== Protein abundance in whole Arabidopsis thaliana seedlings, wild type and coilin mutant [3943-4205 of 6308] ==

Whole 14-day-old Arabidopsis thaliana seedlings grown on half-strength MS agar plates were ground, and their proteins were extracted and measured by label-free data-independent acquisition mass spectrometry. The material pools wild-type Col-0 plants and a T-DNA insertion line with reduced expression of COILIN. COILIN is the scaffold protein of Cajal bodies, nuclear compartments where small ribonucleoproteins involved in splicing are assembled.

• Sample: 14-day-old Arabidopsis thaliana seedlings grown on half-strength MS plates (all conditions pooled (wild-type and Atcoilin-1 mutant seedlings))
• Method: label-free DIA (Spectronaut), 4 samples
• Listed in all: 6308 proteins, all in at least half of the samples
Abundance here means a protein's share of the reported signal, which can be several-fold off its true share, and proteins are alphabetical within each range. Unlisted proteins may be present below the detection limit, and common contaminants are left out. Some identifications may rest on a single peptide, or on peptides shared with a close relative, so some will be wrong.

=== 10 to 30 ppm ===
gene	name
ABCC1	ABC transporter C family member 1
ABCI21	ABC transporter I family member 21
ACA10	Calcium-transporting ATPase 10, plasma membrane-type
ACX1.2	Putative peroxisomal acyl-coenzyme A oxidase 1.2
AGD14	Probable ADP-ribosylation factor GTPase-activating protein AGD14
AGP31	Non-classical arabinogalactan protein 31
AHA4	ATPase 4, plasma membrane-type
AHL3	AT-hook motif nuclear-localized protein 3
AN	C-terminal binding protein AN
ARID4	AT-rich interactive domain-containing protein 4
At1g01730	T1N6.14 protein
At1g02020	Nitroreductase family protein
At1g03350	BSD domain-containing protein
At1g07830	Large ribosomal subunit protein uL29m
At1g18440	Peptidyl-tRNA hydrolase, chloroplastic
At1g18660	(thale cress) hypothetical protein
At1g24300	GYF domain-containing protein
AT1G24800.1	
At1g26750	Small ribosomal subunit protein mS23
At1g29220	Transcriptional regulator family protein
At1g30720	Berberine bridge enzyme-like 10
At1g30760	Monolignol oxidoreductase AtBBE-like 13
At1g33811	GDSL esterase/lipase At1g33811
At1g53645	Uncharacterized protein At1g53645
At1g60770	Large ribosomal subunit protein mL101 (rPPR4)
At1g64430	AT1G64430 protein
At1g66180	Peptidase A1 domain-containing protein
At1g72230	(thale cress) hypothetical protein
At1g73090	Uncharacterized protein At1g73090
At1g75220	Sugar transporter ERD6-like 6
At1g78070	Transducin/WD40 repeat-like superfamily protein
At2g03780	At2g03780
At2g03820	60S ribosomal export protein NMD3
At2g05540	AT2G05540 protein
At2g17972	Expressed protein
At2g18510	Splicing factor 3B subunit 4
At2g20930	AT2G20930 protein
At2g25310	ER membrane protein complex subunit-like protein (DUF2012)
At2g26780	ARM repeat superfamily protein
At2g32850	non-specific serine/threonine protein kinase
At2g40770	RING-finger, DEAD-like helicase, PHD and SNF2 domain-containing protein
AT2G45730.1	
At3g04010	glucan endo-1,3-beta-D-glucosidase
At3g04490	Exportin-4
At3g07010	Probable pectate lyase 8
At3g07090	AT3G07090 protein
At3g12760	Defective in cullin neddylation protein
AT3G13200.1	
At3g15410	Leucine-rich repeat (LRR) family protein
At3g18940	Uncharacterized protein At3g18940
At3g26460	Major latex protein-like
At3g45740	Hydrolase family protein / HAD-superfamily protein
At3g47590	Alpha/beta-Hydrolases superfamily protein
At3g48460	GDSL esterase/lipase At3g48460
At3g58180	Deoxyhypusine hydroxylase
At3g59040	Pentatricopeptide repeat-containing protein At3g59040
At4g01897	At4g01897
At4g02290	Endoglucanase 17
At4g11790	Uncharacterized protein AT4g11790
At4g22530	S-adenosyl-L-methionine-dependent methyltransferases superfamily protein
At4g26160	Thioredoxin-like 2-1, chloroplastic
At4g34412	At4g34412
At4g36440	G-protein coupled receptor
AT4G38350.1	
At4g38890	tRNA-dihydrouridine(47) synthase [NAD(P)(+)]-like
At5g01800	Pulmonary surfactant-associated protein B
At5g06220	Uncharacterized protein At5g06220
At5g14170	SWI/SNF complex component SNF12 homolog
At5g14240	Uncharacterized protein At5g14240
At5g16040	At5g16040
At5g16150	Plastidic glucose transporter 4
At5g18630	Alpha/beta-Hydrolases superfamily protein
At5g20200	Nucleoporin-like protein
AT5G23200.1	
At5g23920	DUF7733 domain-containing protein
At5g24690	Uncharacterized protein At5g24690
At5g44600	S-adenosyl-L-methionine-dependent methyltransferases superfamily protein
AT5G50530.1	
AT5G51410.1	
At5g56590	Glucan endo-1,3-beta-glucosidase 13
At5g59540	1-aminocyclopropane-1-carboxylate oxidase homolog 12
AT5G64420.1	
AT5G66860.1	
ATJ2	Chaperone protein dnaJ 2
BLI	Protein BLISTER
CBP60B	Calmodulin-binding protein 60 B
CDC73	Protein CDC73 homolog
CESA3	Cellulose synthase A catalytic subunit 3 [UDP-forming]
CKL2	Casein kinase 1-like protein 2
CM2	Chorismate mutase 2
COG2	Conserved oligomeric Golgi complex subunit 2
CPK21	Calcium-dependent protein kinase 21
CRK2	Cysteine-rich receptor-like protein kinase 2
CSU2	Protein COP1 SUPPRESSOR 2
CUTA	Protein CutA, chloroplastic
DCL	Protein DCL homolog, chloroplastic
DRG3	Developmentally-regulated G-protein 3
EBS	Chromatin remodeling protein EBS
ECR	Very-long-chain enoyl-CoA reductase
EXO	Protein EXORDIUM
FKGP	Bifunctional fucokinase/GDP-fucose pyrophosphorylase
FPGS2	Folylpolyglutamate synthase
GCD1	Small ribosomal subunit protein mS75
GLO3	Peroxisomal (S)-2-hydroxyacid oxidase GLO3
GLYI4	Glyoxylase I 4
GR1	Protein gamma response 1
GTL1	Trihelix transcription factor GTL1
HDA5	Histone deacetylase 5
JAL5	Jacalin-related lectin 5
JAL9	Jacalin-related lectin 9
JMJ21	Lysine-specific demethylase JMJ21
LIG1	DNA ligase 1
MDC12.19	Protein GET4
Mge1	GrpE protein homolog 1, mitochondrial
MOCS3	Adenylyltransferase and sulfurtransferase MOCS3
MON1	Vacuolar fusion protein MON1 homolog
MRF2	MA3 DOMAIN-CONTAINING TRANSLATION REGULATORY FACTOR 2
MSR2	Protein MANNAN SYNTHESIS-RELATED 2
MTR4	DExH-box ATP-dependent RNA helicase DExH9
NFD3	Small ribosomal subunit protein uS11m
NPC3	Non-specific phospholipase C3
NPC4	Non-specific phospholipase C4
NPF8.3	Protein NRT1/ PTR FAMILY 8.3
NRPB9B	DNA-directed RNA polymerases II, IV and V subunit 9B
NUDT16	Nudix hydrolase 16, mitochondrial
NUP133	Nuclear pore complex protein NUP133
NUP160	Nuclear pore complex protein NUP160
NUP205	Nuclear pore complex protein NUP205
ORP3B	Oxysterol-binding protein-related protein 3B
OST1B	Dolichyl-diphosphooligosaccharide--protein glycosyltransferase subunit 1B
PAO5	Probable polyamine oxidase 5
PCBER1	Phenylcoumaran benzylic ether reductase 1
PCO3	Plant cysteine oxidase 3
PDL2	Pterin-4-alpha-carbinolamine dehydratase 2, mitochondrial
PEP	RNA-binding KH domain-containing protein PEPPER
PERK1	Proline-rich receptor-like protein kinase PERK1
PFD4	Prefoldin subunit 4
PLC2	Phosphoinositide phospholipase C 2
PMAT1	Phenolic glucoside malonyltransferase 1
PNM1	Small ribosomal subunit protein mL104 (rPPR9)
PNP2	Polyribonucleotide nucleotidyltransferase 2, mitochondrial
PRA1B1	PRA1 family protein B1
PRA1B4	PRA1 family protein B4
PRA1D	PRA1 family protein D
PTEN2B	Phosphatidylinositol 3,4,5-trisphosphate 3-phosphatase and protein-tyrosine-phosphatase PTEN2B
PTI11	PTI1-like tyrosine-protein kinase 1
PUB13	U-box domain-containing protein 13
PUMY	Pseudouridine-5'-phosphate glycosidase
RAD23B	Ubiquitin receptor RAD23b
RAPTOR1	Regulatory-associated protein of TOR 1
RH21	DEAD-box ATP-dependent RNA helicase 21
RH9	DEAD-box ATP-dependent RNA helicase 9, mitochondrial
RPL35D	Large ribosomal subunit protein uL29w
RPN8B	26S proteasome non-ATPase regulatory subunit 7 homolog B
RS31	Serine/arginine-rich splicing factor RS31
SARD4	Protein SAR DEFICIENT 4
SCPL34	Serine carboxypeptidase-like 34
SMC3	Structural maintenance of chromosomes protein 3
SPD1	Protein SEEDLING PLASTID DEVELOPMENT 1
SPT6	Transcription elongation factor SPT6 homolog
SSL8	Protein STRICTOSIDINE SYNTHASE-LIKE 8
SYP32	Syntaxin-32
TGG3	Putative myrosinase 3
TIM23-2	Mitochondrial import inner membrane translocase subunit TIM23-2
TPS6	Alpha,alpha-trehalose-phosphate synthase [UDP-forming] 6
UGT73B4	UDP-glycosyltransferase 73B4
UGT84A3	UDP-glycosyltransferase 84A3
UGT89B1	Flavonol 3-O-glucosyltransferase UGT89B1
VCR	Varicose-related protein
VPS53	Vacuolar protein sorting-associated protein 53 A
VSR7	Vacuolar-sorting receptor 7
WDL4	Protein WVD2-like 4
ZHD9	Zinc-finger homeodomain protein 9

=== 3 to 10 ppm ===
symbol	description
ACH2	Acyl-CoA hydrolase 2
AIG2A	Protein AIG2 A
AIR3	Subtilisin-like protease SBT5.3
AL3	PHD finger protein ALFIN-LIKE 3
APT2	Adenine phosphoribosyltransferase 2
ASK4/ASK3	SKP1-like protein 4
At1g26850	Probable methyltransferase PMT2
At1g27190	Probable inactive receptor kinase At1g27190
At1g29980	Uncharacterized protein T1P2.9
At1g35340	ATP-dependent protease La (LON) domain protein
At1g71810	Uncharacterized aarF domain-containing protein kinase At1g71810, chloroplastic
At2g05310	Transmembrane protein
At2g24420	AT2G24420 protein
At2g34970	Translation initiation factor eIF2B subunit epsilon
At2g39670	Radical SAM superfamily protein
At2g40800	(thale cress) hypothetical protein
At3g02900	Low-density receptor-like protein
At3g19990	Uncharacterized protein At3g19990
At3g20800	Cell differentiation protein RCD1 homolog
At3g25580	Thioredoxin domain-containing protein
At3g52570	AT3g52570/F22O6_50
At3g52610	GATA zinc finger protein
At4g12130	Putative transferase At4g12130, mitochondrial
At4g15790	Uncharacterized protein
At4g20930	Probable 3-hydroxyisobutyrate dehydrogenase, mitochondrial
At4g27740	Protein yippee-like At4g27740
At4g29360	Glucan endo-1,3-beta-glucosidase 12
At4g33480	At4g33480
At5g06110	Cell division related protein-like
AT5G08450.1	
At5g11500	NFACT RNA-binding domain-containing protein
At5g14460	tRNA pseudouridine(55) synthase
At5g38980	At5g38980
At5g48020	2-oxoglutarate (2OG) and Fe(II)-dependent oxygenase superfamily protein
At5g57370	U4/U6.U5 small nuclear ribonucleoprotein 27kDa protein domain-containing protein
At5g65440	Transmembrane protein
ATXR2	Histone-lysine N-methyltransferase ATXR2
B''DELTA	Probable serine/threonine protein phosphatase 2A regulatory subunit B''delta
BOLA1	Protein BOLA1, chloroplastic
BUB3.1	Mitotic checkpoint protein BUB3.1
BZIP16	bZIP transcription factor 16
CAR7	Protein C2-DOMAIN ABA-RELATED 7
CB5-A	Cytochrome b5 isoform A
CDA6	Cytidine deaminase 6
CHR11	ISWI chromatin-remodeling complex ATPase CHR11
COPT5	Copper transporter 5
CRR42	Protein CHLORORESPIRATORY REDUCTION 42, chloroplastic
CuAOgamma1	Amine oxidase [copper-containing] gamma 1
CXE2	Probable carboxylesterase 2
CYB561A	Transmembrane ascorbate ferrireductase 1
CYP18-1	Peptidyl-prolyl cis-trans isomerase CYP18-1
CYS5	Cysteine proteinase inhibitor 5
DHAPRD	Glycerol-3-phosphate dehydrogenase [NAD(+)] 1, chloroplastic
ECI3	Enoyl-CoA delta isomerase 3
FAAH	Fatty acid amide hydrolase
FBN5	Fibrillin-5, chloroplastic
FTSH11	ATP-dependent zinc metalloprotease FTSH 11, chloroplastic/mitochondrial
GDPD2	Glycerophosphodiester phosphodiesterase GDPD2
HDA19	Histone deacetylase 19
HDA6	Histone deacetylase 6
HNL	Alpha-hydroxynitrile lyase
KEU	SNARE-interacting protein KEULE
LARP1C	La-related protein 1C
LCY1	Lycopene beta cyclase, chloroplastic
LLP	Lectin-like protein
LTO1	Thiol-disulfide oxidoreductase LTO1
LTPG6	Non-specific lipid transfer protein GPI-anchored 6
MAN6	Mannan endo-1,4-beta-mannosidase 6
MBD11	Methyl-CpG-binding domain-containing protein 11
NRPB1	DNA-directed RNA polymerase II subunit RPB1
NUP1	Nuclear pore complex protein NUP1
NUP50B	Nuclear pore complex protein NUP50B
PECT1	Ethanolamine-phosphate cytidylyltransferase
PME2	Pectinesterase 2
POSF21	Probable transcription factor PosF21
QCR6-1	Cytochrome b-c1 complex subunit 6-1, mitochondrial
RDL2	Probable cysteine protease RDL2
RECA	DNA repair protein recA homolog 1, chloroplastic
RH20	DEAD-box ATP-dependent RNA helicase 20
RRP41	Exosome complex component RRP41 homolog
SDR2b	Short-chain dehydrogenase/reductase 2b
SNX2B	Sorting nexin 2B
TGD3	Protein TRIGALACTOSYLDIACYLGLYCEROL 3, chloroplastic
THA1	Low-specificity L-threonine aldolase 1
TIC	Protein TIME FOR COFFEE
TOM20-2	Mitochondrial import receptor subunit TOM20-2
TRZ3	tRNase Z TRZ3, mitochondrial
UKL4	Uridine kinase-like protein 4
VIP6	Protein CTR9 homolog
XI-K	Myosin-17